== Rpn2 (Dolichyl-diphosphooligosaccharide--protein glycosyltransferase subunit 2), Mesocricetus auratus ==

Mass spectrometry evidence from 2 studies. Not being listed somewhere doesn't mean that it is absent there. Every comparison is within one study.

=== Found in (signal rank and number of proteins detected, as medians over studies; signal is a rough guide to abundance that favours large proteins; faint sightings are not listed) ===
- BHK-21 cells  rank 150 of 7000 (1 study)
- inferior colliculus  rank 850 of 5000 (1 study)

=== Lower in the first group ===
- hamster BHK-21 fibroblast cells; 4 °C cold exposure vs 37 °C: 1.5× (n=4)